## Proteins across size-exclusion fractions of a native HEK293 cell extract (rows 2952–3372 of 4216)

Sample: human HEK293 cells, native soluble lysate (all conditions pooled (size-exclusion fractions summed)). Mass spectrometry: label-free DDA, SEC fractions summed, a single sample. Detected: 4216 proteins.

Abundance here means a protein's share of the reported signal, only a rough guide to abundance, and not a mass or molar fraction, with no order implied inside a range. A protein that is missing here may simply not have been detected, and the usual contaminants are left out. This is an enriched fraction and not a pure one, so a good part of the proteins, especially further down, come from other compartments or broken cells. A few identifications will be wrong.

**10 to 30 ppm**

- AAR2
- ACADS
- ACAP2
- ACOT9
- ACYP1
- ADAM10
- ADO
- ANKRD12
- AP2A1
- APLP2
- ARMC1
- ATP10B
- ATXN7L3B
- B3GAT3
- BCAP29
- BCAS2
- BLOC1S4
- BPGM
- BRD2
- BRD8
- BRK1
- C17orf75
- C9orf78
- CAV1
- CBR4
- CEP170
- CHAC2
- CHAF1B
- CHEK2
- CHML
- CNOT10
- COG1
- COG3
- CST3
- DHRS11
- DIMT1
- DOCK11
- DPCD
- DPH1
- DPH6
- DUS2
- DUS3L
- ELAVL1
- ENDOG
- ERGIC2
- ERI3
- EXOC1
- EXOC3
- FNDC3A
- FSD1
- GATC
- GATD1
- GTPBP3
- H2AZ2/H2AZ1
- HDAC6
- HDHD3
- HERC4
- HSPA12A
- ITGA6
- ITGAV
- JAM3
- JMJD6
- LAGE3
- LGALSL
- MAIP1
- MCFD2
- METTL5
- MIA2
- MPZL1
- MRPL30
- MT-ND1
- MTRF1
- MTX1
- NBAS
- NDRG2
- NDUFA3
- NEK7
- NELFCD
- NT5C2
- NUFIP2
- ORC3
- PACSIN3
- PELP1
- POLR2C
- POLR3B
- PQBP1
- PRKAB1
- QRICH1
- RBM39
- RFX1
- RIF1
- RNF213
- SEH1L
- SETD1A
- SF3B5
- SFT2D3
- SFXN4
- SHPK
- SIRT2
- SMAD2/SMAD3
- SMN1
- SNAP29
- SNX17
- SSNA1
- STX16
- STXBP2
- STXBP3
- SURF2
- SURF6
- TNIK/MAP4K4/MINK1
- TRAPPC5
- TRAPPC8
- VAC14
- VMP1
- WARS2
- WASF1
- WASH3P/WASH2P/WASHC1
- WDR62
- ZFAND6

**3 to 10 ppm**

- ABCC1
- ACBD7
- ACP2
- ACP6
- ACY1
- AGL
- AKT3
- ALKBH4
- AMFR
- AMZ2
- AP1G2
- ARAF/RAF1/BRAF
- ARFGAP2
- ARL14EP
- ARL6IP4
- ARL8A
- ARPP19
- ASH2L
- ATG16L1
- ATG2B
- ATG7
- ATP6V0A1
- ATPAF2
- ATXN2
- ATXN3
- BAD
- BLOC1S1
- BLOC1S5
- BUB1B
- C19orf25
- CAMK2G
- CARMIL1
- CASP2
- CASP6
- CASTOR2
- CBX5
- CC2D1A
- CC2D1B
- CCDC85C
- CCNT1
- CD2BP2
- CDK11A/CDK11B
- CDK9
- CELF1
- CETN2
- CFAP36
- CHEK1
- CHERP
- CKS2
- CLGN
- CMSS1
- CNPY4
- COA4
- COG2
- COG8
- COQ9
- COX15
- CPSF7
- CRAT
- CRELD2
- CRNKL1
- CWC27
- DCTN5
- DCUN1D5
- DDB2
- DDX11/DDX11L8/DDX12P
- DDX59
- DLG1
- DNAJC1
- DNAJC17
- DNM1
- DOCK7
- DOLPP1
- DPYSL4
- DXO
- DYNC2H1
- ECSIT
- EEF1AKMT1
- EGFR
- EIF4E2
- ENPP4
- EPHA7
- EPHX2
- ERAP2
- ERCC6L
- EXD2
- EXOC5
- EXOSC8
- EXOSC9
- F8A1
- FASTKD2
- FASTKD5
- FBXO17
- FCHO2
- FKBP14
- FLNC
- FLOT2
- FNBP1L
- FPGS
- FRMD6
- FUS
- FXR2
- GALNT7
- GCHFR
- GEMIN8
- GIGYF2
- GLRX
- GLTP
- GMNN
- GMPPA
- GNG12
- GOLGA2
- GPN1
- GPX4
- GSKIP
- GTF2A1
- GTF2A2
- GTF2E1
- GTF3C3
- HAUS1
- HEATR1
- HEMK2
- HINT3
- HIRIP3
- HMCN1
- HNRNPA3
- HOMER1
- HS2ST1
- HSCB
- HSDL1
- IGF2BP2
- ILK
- IMPACT
- INTS13
- ISCA1
- ITSN2
- JAGN1
- KBTBD11
- KCT2
- KDSR
- KHDRBS1
- KIF15
- KLHDC4
- KPNA4
- LAMTOR4
- LAS1L
- LCMT2
- LGALS1
- LMAN2L
- LPP
- LUC7L3
- LYRM2
- MAP2K7
- MAPK13
- MAPK9
- MAPKAPK2
- MFF
- MPP2
- MRGBP
- MRPL54
- MRRF
- MSH3
- MSRB2
- MT-ND4
- MTG1
- MTMR6
- MTR
- MVK
- MYL6B
- NAT10
- NCK1
- NCOR1
- NCSTN
- NDUFB2
- NOP16
- NOP58
- NOXO1
- NSD1
- NUBP2
- OARD1
- ORC4
- OTULIN
- OXNAD1
- PABPN1
- PACS1
- PALLD
- PCIF1
- PCNT
- PCYT2
- PDE4DIP
- PDRG1
- PGM2L1
- PHF5A
- PIBF1
- PIGU
- PIN4
- PIP4K2C
- PLEKHF1
- POGLUT1
- POLE
- POLE3
- POLR1D
- PPP1R11
- PRKCI
- PRMT7
- PRPF6
- PSMG4
- PTGES2
- PTGR3
- PYM1
- RAB31
- RAB6B
- RAD51C
- RAI14
- RAVER1
- RBM34
- RFC1
- RFK
- RFLNB
- RHOG
- RMND5A
- RPS6KB1
- RRAS2
- RWDD4
- SAP30BP
- SEC24D
- SEL1L
- SERINC1
- SF3B4
- SH3BGRL2
- SH3GL2
- SLC30A7
- SLC35B2
- SLC35E1
- SLC37A4
- SLC6A15
- SMARCD1
- SMIM11
- SNX15
- SNX4
- SORBS3
- SPAG7
- SPDL1
- SRXN1
- STAT5B/STAT5A
- STEAP3
- STEEP1
- STK39
- SUN2
- TAOK1
- TBC1D10B
- TBCC
- TBK1
- TDP2
- TERF2IP
- TFCP2
- THOC2
- TIA1
- TIMM17B
- TLE5
- TLK2
- TMEM161A
- TMEM258
- TMEM70
- TNFAIP8
- TNKS1BP1
- TNPO2
- TOMM7
- TRAFD1
- TRAPPC11
- TRIR
- TRMT6
- TSC22D1
- TSPAN6
- TSR2
- TTC9C
- TXNDC16
- UBAC2
- UBE2B
- UBE2G1
- UBE2G2
- UBE4A
- UBXN6
- UNC119
- USP10
- USP13
- USP19
- USP24
- VEZT
- VPS28
- WAC
- WBP11
- WDR55
- WDR82
- WNK2
- YEATS4
- YIF1B
- YIPF3
- YIPF6
- YPEL5
- ZFP91
- ZNF318